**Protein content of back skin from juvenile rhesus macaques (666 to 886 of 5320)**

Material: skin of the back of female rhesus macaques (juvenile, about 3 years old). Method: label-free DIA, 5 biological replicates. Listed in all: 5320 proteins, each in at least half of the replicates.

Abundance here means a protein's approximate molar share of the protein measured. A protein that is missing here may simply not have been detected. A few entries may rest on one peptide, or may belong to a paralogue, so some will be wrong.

| Gene or accession | Accession | Name | Amount (ppm) | Found in |
| --- | --- | --- | --- | --- |
| A0A1D5QIE6 | A0A1D5QIE6 |  | 100 | 5/5 |
| RPL5 | A0A1D5R2X3 | Large ribosomal subunit protein uL18 | 100 | 5/5 |
| NONO | G7NRV6 | Non-POU domain-containing octamer-binding protein | 100 | 5/5 |
| F6WYP5 | F6WYP5 |  | 100 | 5/5 |
| A0A1D5R4Q7 | A0A1D5R4Q7 |  | 100 | 5/5 |
| LOC711061 | F6Y3T8 | Alcohol dehydrogenase 1B (class I), beta polypeptide | 100 | 5/5 |
| C4B | H9YW54 | Complement C4-B preproprotein | 100 | 5/5 |
| EGK_10043 | G7NNA4 | small monomeric GTPase | 100 | 5/5 |
| ARPC2 | A0A1D5RJ31 | Arp2/3 complex 34 kDa subunit | 100 | 5/5 |
| ACSL1 | G7MSE1 | Long-chain-fatty-acid--CoA ligase | 100 | 5/5 |
| A0A1D5QEC6 | A0A1D5QEC6 |  | 100 | 5/5 |
| LMNB2 | F6R7X5 | Lamin-B2 | 100 | 5/5 |
| SYPL1 | F7B9I1 | Synaptophysin like 1 | 100 | 5/5 |
| FKBP1A | F6XMD4 | peptidylprolyl isomerase | 99 | 5/5 |
| A0A1D5QGP4 | A0A1D5QGP4 |  | 99 | 5/5 |
| RPS11 | F6T7U9 | Small ribosomal subunit protein uS17 | 99 | 5/5 |
| RPL27 | F7GZ82 | 60S ribosomal protein L27 | 99 | 5/5 |
| ATP1B1 | F7GY84 | Sodium/potassium-transporting ATPase subunit beta | 99 | 5/5 |
| SLC25A6 | H9EM10 | ADP/ATP translocase | 99 | 5/5 |
| A0A1D5Q143 | A0A1D5Q143 |  | 99 | 5/5 |
| A0A1D5R1P4 | A0A1D5R1P4 |  | 99 | 5/5 |
| COL15A1 | A0A1D5QEI9 | Collagen alpha-1(XV) chain | 99 | 5/5 |
| OLFML3 | F7FB04 | Homeodomain interacting protein kinase 1 | 99 | 5/5 |
| AKR1E2 | F7HGX6 | 1,5-anhydro-D-fructose reductase | 98 | 4/5 |
| TMPO | A0A1D5Q2B0 | Thymopoietin | 98 | 5/5 |
| BLVRA | F7H4J1 | Biliverdin reductase A | 98 | 5/5 |
| PAFAH1B2 | F6WXP0 | Platelet-activating factor acetylhydrolase IB subunit alpha2 | 97 | 5/5 |
| CMA1 | F6SAJ2 | Chymase | 97 | 5/5 |
| YJEFN3 | A0A1D5QUP9 | NADH dehydrogenase [ubiquinone] 1 alpha subcomplex subunit 13 | 97 | 5/5 |
| PLP2 | F6VM49 | Proteolipid protein 2 | 97 | 5/5 |
| A0A1D5R1M9 | A0A1D5R1M9 | S-phase kinase-associated protein 1 | 97 | 5/5 |
| HEXB | F7FNG8 | Beta-hexosaminidase | 97 | 5/5 |
| EGK_09942 | G7NLX4 | Perilipin-4 | 96 | 5/5 |
| TPD52L2 | G7N411 | Tumor protein D54 isoform a | 96 | 5/5 |
| GPX1 | F7GVP7 | Glutathione peroxidase | 96 | 5/5 |
| ANXA11 | F7G8I3 | Annexin | 96 | 5/5 |
| F7G580 | F7G580 |  | 95 | 5/5 |
| A0A1D5QL29 | A0A1D5QL29 |  | 95 | 5/5 |
| G7MTQ3 | G7MTQ3 |  | 95 | 5/5 |
| ZYX | H9ZDD0 | Zyxin | 95 | 5/5 |
| FUBP1 | A0A1D5QLH1 | Far upstream element-binding protein 1 | 95 | 5/5 |
| EGK_13331 | G7MN49 | Keratin-associated protein | 95 | 4/5 |
| PSMC4 | F7HIL8 | 26S proteasome regulatory subunit 6B | 94 | 5/5 |
| PTPA | F7HEH5 | Serine/threonine-protein phosphatase 2A activator | 94 | 5/5 |
| GDI2 | F6XQP2 | Rab GDP dissociation inhibitor | 94 | 5/5 |
| NDUFA2 | H9EV74 | NADH dehydrogenase [ubiquinone] 1 alpha subcomplex subunit 2 | 94 | 5/5 |
| ITGB1 | F7EUQ4 | Integrin beta | 94 | 5/5 |
| HDGF | A0A1D5RA63 | Heparin binding growth factor | 94 | 5/5 |
| A0A1D5QU02 | A0A1D5QU02 |  | 94 | 4/5 |
| DHX9 | F6W5Y4 | ATP-dependent RNA helicase A | 94 | 5/5 |
| DNM2 | F7FL98 | Dynamin-2 | 94 | 5/5 |
| TNXB | A0A1D5R8K4 | Tenascin XB | 94 | 5/5 |
| FKBP3 | A0A1D5RJL3 | peptidylprolyl isomerase | 94 | 5/5 |
| A0A1D5QST3 | A0A1D5QST3 |  | 94 | 5/5 |
| FBLN1 | F6PLV7 | Fibulin-1 | 93 | 5/5 |
| RPL13 | F7ES75 | 60S ribosomal protein L13 | 93 | 5/5 |
| H2AZ1 | F7GXJ5 | Histone H2A | 93 | 5/5 |
| A0A1D5R2J4 | A0A1D5R2J4 |  | 93 | 5/5 |
| NUMBL | F6Z2Y7 | NUMB like endocytic adaptor protein | 93 | 5/5 |
| PKP1 | F6ZE38 | Plakophilin-1 | 92 | 5/5 |
| MYADM | G7NN51 | Myeloid-associated differentiation marker | 92 | 5/5 |
| MAT2A | H9FUH5 | S-adenosylmethionine synthase | 91 | 5/5 |
| EGK_07808 | G7NGD7 | IF rod domain-containing protein | 91 | 5/5 |
| SNRPD2 | G7NMY8 | Small nuclear ribonucleoprotein Sm D2 | 91 | 5/5 |
| EGK_14564 | G7MR41 | Histone H2B | 91 | 5/5 |
| COL18A1 | I0FVB6 | Collagen alpha-1(XVIII) chain isoform 2 | 90 | 5/5 |
| F6WPP9 | F6WPP9 |  | 90 | 5/5 |
| EGK_05984 | G7NC72 | Cystatin-6 | 90 | 5/5 |
| GPX3 | A0A1D5QUU6 | Glutathione peroxidase | 89 | 5/5 |
| TMED10 | A0A1D5R1P2 | Transmembrane emp24 domain-containing protein 10 | 89 | 5/5 |
| C14H11orf91 | A0A1D5RK97 | CD59 glycoprotein | 88 | 5/5 |
| ILF3 | F7FLC1 | Interleukin enhancer binding factor 3 | 88 | 5/5 |
| TTN | F7FBM0 | Titin | 88 | 3/5 |
| CCT2 | F7GQC0 | T-complex protein 1 subunit beta | 88 | 5/5 |
| F13A1 | F7D3L5 | Coagulation factor XIII A chain | 88 | 5/5 |
| MYO1C | H9Z082 | Unconventional myosin-Ic | 88 | 5/5 |
| TCP1 | F6T4X7 | T-complex protein 1 subunit alpha | 88 | 5/5 |
| F6X8A9 | F6X8A9 |  | 88 | 5/5 |
| CAPN8 | A0A1D5QIR1 | calpain-2 | 88 | 5/5 |
| SDHB | A0A1D5QLV3 | Succinate dehydrogenase [ubiquinone] iron-sulfur subunit, mitochondrial | 87 | 5/5 |
| A0A1D5QBI7 | A0A1D5QBI7 |  | 87 | 5/5 |
| A0A1D5REY6 | A0A1D5REY6 |  | 87 | 5/5 |
| POF1B | F7GSR5 | POF1B actin binding protein | 87 | 5/5 |
| TNNC2 | A0A1D5Q682 | Troponin C, skeletal muscle | 87 | 5/5 |
| PLG | P12545 | Plasminogen | 87 | 5/5 |
| VPS35 | A0A1D5QC07 | Vacuolar protein sorting-associated protein 35 | 87 | 5/5 |
| VAPA | H9EQZ5 | Vesicle-associated membrane protein-associated protein A | 86 | 5/5 |
| ELAVL1 | F7HS28 | ELAV-like protein | 86 | 5/5 |
| APOE | I2CYL7 | Apolipoprotein E | 86 | 5/5 |
| EGK_17166 | G7MU17 | Clathrin light chain | 86 | 5/5 |
| NAGK | F6WHT9 | N-acetyl-D-glucosamine kinase | 86 | 5/5 |
| KRT79 | F6VKP2 | Keratin 79 | 85 | 5/5 |
| KRT3 | F6VLJ0 | Keratin 3 | 85 | 5/5 |
| MYBPC2 | F7HHK1 | Myosin-binding protein C, fast-type | 85 | 5/5 |
| PRKCSH | F7C6C6 | Glucosidase 2 subunit beta | 85 | 5/5 |
| LMNB1 | F6Q273 | Lamin B1 | 85 | 5/5 |
| PGD | F7GIV7 | 6-phosphogluconate dehydrogenase, decarboxylating | 85 | 5/5 |
| PRDX4 | A0A1D5Q449 | thioredoxin-dependent peroxiredoxin | 85 | 5/5 |
| CLU | F6S885 | Clusterin | 84 | 5/5 |
| F7HJ40 | F7HJ40 |  | 84 | 5/5 |
| CLNS1A | A0A1D5QSS3 | Methylosome subunit pICln | 84 | 5/5 |
| SERPINC1 | A0N066 | Antithrombin-III | 84 | 5/5 |
| A0A1D5QQ28 | A0A1D5QQ28 |  | 84 | 5/5 |
| ALDH1A1 | F6YY71 | aldehyde dehydrogenase (NAD(+)) | 84 | 5/5 |
| PALLD | F7E5P5 | Myopalladin | 83 | 5/5 |
| TRIM28 | I2CWA1 | Transcription intermediary factor 1-beta | 83 | 5/5 |
| UQCRQ | F6RLW7 | Cytochrome b-c1 complex subunit 8 | 83 | 5/5 |
| A0A1D5Q182 | A0A1D5Q182 |  | 83 | 5/5 |
| LSM3 | F7DGD8 | U6 snRNA-associated Sm-like protein LSm3 | 83 | 5/5 |
| PAFAH1B1 | F7AE78 | Platelet-activating factor acetylhydrolase IB subunit alpha | 83 | 5/5 |
| I0FHL1 | I0FHL1 |  | 82 | 5/5 |
| F7BKH1 | F7BKH1 |  | 82 | 5/5 |
| A0A1D5Q3A9 | A0A1D5Q3A9 |  | 82 | 5/5 |
| USP5 | F7CT78 | Ubiquitin carboxyl-terminal hydrolase | 82 | 5/5 |
| MYOM3 | F6V737 | Myomesin-3 | 82 | 5/5 |
| A0A1D5Q585 | A0A1D5Q585 |  | 82 | 5/5 |
| EGK_10893 | G7NLP2 | Reticulocalbin-3 | 82 | 5/5 |
| RALY | F7EG42 | RALY heteroous nuclear ribonucleoprotein | 82 | 5/5 |
| CAT | F6PLF0 | Catalase | 81 | 5/5 |
| F6RSH7 | F6RSH7 |  | 81 | 5/5 |
| AKR1B1 | G7MME8 | aldose reductase | 81 | 5/5 |
| ATP5PD | F6PTT2 | ATP synthase peripheral stalk subunit d | 81 | 5/5 |
| APOD | F7FST1 | Apolipoprotein D | 81 | 5/5 |
| PCMT1 | F7GFV8 | Protein-L-isoaspartate O-methyltransferase | 80 | 5/5 |
| DSC1 | F7HEJ3 | Desmocollin 1 | 80 | 5/5 |
| SYNRG | A0A1D5RGZ9 | Synergin gamma | 80 | 5/5 |
| A0A1D5QU75 | A0A1D5QU75 |  | 80 | 5/5 |
| F6TVL9 | F6TVL9 |  | 80 | 5/5 |
| PSMA4 | A0A1D5QLV9 | Proteasome subunit alpha type | 80 | 5/5 |
| ALDH3B1 | A0A1D5QTX0 | Aldehyde dehydrogenase | 79 | 5/5 |
| A0A1D5Q5N1 | A0A1D5Q5N1 |  | 79 | 5/5 |
| EGK_00495 | G7MI80 | KH domain-containing, RNA-binding, signal transduction-associated protein 1 | 79 | 5/5 |
| DHODH | A0A1D5QVL7 | Haptoglobin | 79 | 3/5 |
| RAP1A | F7GH95 | small monomeric GTPase | 79 | 5/5 |
| A0A1D5QC08 | A0A1D5QC08 |  | 79 | 5/5 |
| TROVE2 | G7MF11 | RNA-binding protein RO60 | 78 | 5/5 |
| RAB1B | H9EQD3 | small monomeric GTPase | 78 | 5/5 |
| KRT35 | F7ACB4 | Keratin 35 | 78 | 3/5 |
| AK3 | F7H3S6 | Adenylate kinase 3 | 78 | 5/5 |
| F7ERJ8 | F7ERJ8 |  | 78 | 5/5 |
| ACTR3 | H9FNE9 | Actin-related protein 3 | 78 | 5/5 |
| PREP | F6ZLE6 | Prolyl endopeptidase | 78 | 5/5 |
| HBQ1 | A0A140TAV0 | Hemoglobin subunit theta 1 | 78 | 5/5 |
| TNS1 | A0A1D5QDC2 | Tensin 1 | 77 | 5/5 |
| ALDH1A3 | F7H3Z0 | Aldehyde dehydrogenase 1 family member A3 | 77 | 5/5 |
| GSTO1 | F6SPY0 | Glutathione S-transferase omega | 77 | 5/5 |
| NDUFA5 | I0FJB7 | NADH dehydrogenase [ubiquinone] 1 alpha subcomplex subunit 5 | 77 | 5/5 |
| HNRNPL | F7AN89 | Heteroous nuclear ribonucleoprotein L | 77 | 5/5 |
| F7GF27 | F7GF27 |  | 77 | 5/5 |
| LAD1 | A0A1D5QW47 | Ladinin-1 | 77 | 5/5 |
| NDUFV1 | G7NBW8 | NADH dehydrogenase [ubiquinone] flavoprotein 1, mitochondrial | 77 | 5/5 |
| A0A1D5Q9M8 | A0A1D5Q9M8 |  | 77 | 5/5 |
| UBE2I | F6PWX4 | Ubiquitin conjugating enzyme E2 I | 76 | 5/5 |
| ALDH6A1 | F7E2B9 | Methylmalonate-semialdehyde/malonate-semialdehyde dehydrogenase [acylating], mitochondrial | 76 | 5/5 |
| F6SPT7 | F6SPT7 |  | 76 | 5/5 |
| EGK_06231 | G7NDB3 | 182 kDa tankyrase-1-binding protein | 76 | 5/5 |
| LOC114669765 | F6X606 | Sulfotransferase | 76 | 5/5 |
| HACD2 | F6W0A4 | Very-long-chain (3R)-3-hydroxyacyl-CoA dehydratase | 76 | 5/5 |
| EGK_04008 | G7N7U7 | CCHC-type domain-containing protein | 76 | 5/5 |
| FH | F6VWV9 | Fumarate hydratase, mitochondrial | 76 | 5/5 |
| PLIN3 | G7NMI2 | Perilipin | 76 | 5/5 |
| CRKL | F6VK11 | Crk-like protein | 75 | 5/5 |
| A0A1D5Q3R0 | A0A1D5Q3R0 |  | 75 | 5/5 |
| PRAG1 | F7HNW3 | Inactive tyrosine-protein kinase PRAG1 | 75 | 3/5 |
| GNB2 | H9FT58 | Guanine nucleotide-binding protein G(I)/G(S)/G(T) subunit beta-2 | 75 | 5/5 |
| A0A1D5Q1J8 | A0A1D5Q1J8 |  | 75 | 5/5 |
| A0A1D5QES7 | A0A1D5QES7 |  | 75 | 5/5 |
| PCBD1 | A0A1D5RCE3 | Pterin-4-alpha-carbinolamine dehydratase | 75 | 5/5 |
| A0A1D5QJJ6 | A0A1D5QJJ6 |  | 75 | 5/5 |
| A0A1D5QP73 | A0A1D5QP73 |  | 75 | 5/5 |
| F7G702 | F7G702 |  | 74 | 5/5 |
| F7GF13 | F7GF13 |  | 74 | 5/5 |
| F7HTI0 | F7HTI0 |  | 74 | 5/5 |
| GOT1 | H9EVG6 | Aspartate aminotransferase | 74 | 5/5 |
| G7N3R7 | G7N3R7 |  | 74 | 5/5 |
| CCT4 | A0A1D5R5Z4 | T-complex protein 1 subunit delta | 74 | 5/5 |
| RAC1 | F7GY91 | small monomeric GTPase | 74 | 5/5 |
| ACY1 | H9EWL7 | Aminoacylase-1 | 74 | 5/5 |
| ACO1 | F7HA06 | Cytoplasmic aconitate hydratase | 73 | 5/5 |
| AKR7L | F7FSG0 | Aldo-keto reductase family 7, member A2 (aflatoxin aldehyde reductase) | 73 | 5/5 |
| MSN | F6RKW0 | Moesin | 73 | 5/5 |
| RBM45 | F6UTG6 | RNA-binding protein 45 | 73 | 5/5 |
| ITIH2 | F7A9T8 | Inter-alpha-trypsin inhibitor heavy chain 2 | 73 | 5/5 |
| TBC1D9B | F6VDB3 | TBC1 domain family member 9B | 73 | 5/5 |
| NUTF2 | H9EQR2 | Nuclear transport factor 2 | 73 | 5/5 |
| UQCRC2 | F6QWF3 | Ubiquinol-cytochrome c reductase core protein II | 73 | 5/5 |
| I2CYU9 | I2CYU9 |  | 73 | 5/5 |
| FKBP9 | A0A1D5QGK8 | peptidylprolyl isomerase | 73 | 5/5 |
| PSMC5 | G7NJ84 | 26S proteasome regulatory subunit 8 | 72 | 5/5 |
| SFXN3 | A0A1D5REG7 | Sidoreflexin | 72 | 5/5 |
| HSPB8 | F7HTN7 | Heat shock protein beta-8 | 72 | 5/5 |
| F7AX91 | F7AX91 |  | 72 | 5/5 |
| EGK_14307 | G7MN87 | Protein disulfide-isomerase | 72 | 5/5 |
| EGK_10517 | G7NMT6 | Cytochrome c oxidase subunit 7A1, mitochondrial | 72 | 5/5 |
| EGK_19775 | G7N2A3 | hexokinase | 72 | 5/5 |
| WDR59 | F6S4Q9 | GATOR2 complex protein WDR59 | 72 | 5/5 |
| CCT5 | A0A1D5Q8I4 | T-complex protein 1 subunit epsilon | 72 | 5/5 |
| ANP32B | A0A1D5Q4B1 | Acidic leucine-rich nuclear phosphoprotein 32 family member | 72 | 5/5 |
| SASH1 | A0A1D5Q9M6 | SAM and SH3 domain-containing protein 1 | 72 | 5/5 |
| CARHSP1 | F7F6H6 | Calcium-regulated heat-stable protein 1 | 71 | 5/5 |
| CBS | F7H3T2 | Cystathionine beta-synthase | 71 | 5/5 |
| A0A1D5R4E3 | A0A1D5R4E3 |  | 71 | 5/5 |
| EGK_08321 | G7NGJ1 | Vitronectin | 71 | 5/5 |
| PDLIM7 | I0FWE6 | PDZ and LIM domain 7 | 71 | 5/5 |
| A0A1D5QGS0 | A0A1D5QGS0 |  | 71 | 5/5 |
| PRX | F6XQH6 | Periaxin | 71 | 5/5 |
| F7GX71 | F7GX71 |  | 70 | 5/5 |
| FAHD2A | H9FV51 | Fumarylacetoacetate hydrolase domain containing 2A | 70 | 5/5 |
| A0A1D5RKT6 | A0A1D5RKT6 |  | 70 | 5/5 |
| ATIC | G7N8U6 | Bifunctional purine biosynthesis protein ATIC | 70 | 5/5 |
| MYH14 | F7BS31 | Myosin heavy chain 14 | 70 | 5/5 |
| LOC719242 | F7BSX3 | Large ribosomal subunit protein eL20 | 70 | 5/5 |
| RPL10L | G7MXP3 | Ribosomal protein L10 like | 70 | 5/5 |
| EFEMP1 | G7NA36 | EGF-containing fibulin-like extracellular matrix protein 1 | 70 | 5/5 |
| EGK_13188 | G7MMH7 | Protein KNP-I | 69 | 5/5 |
| LXN | F7C1T0 | Latexin | 69 | 5/5 |
| OAT | F7BGE6 | Ornithine aminotransferase | 69 | 5/5 |
| CMBL | F7GKB9 | Carboxymethylenebutenolidase homolog | 69 | 5/5 |
| SNRNP70 | F7CDU9 | U1 small nuclear ribonucleoprotein 70 kDa | 69 | 5/5 |
| EGK_14818 | F7AMQ7 | Ribosomal protein | 69 | 5/5 |
| RAB2A | H9EMC7 | small monomeric GTPase | 69 | 5/5 |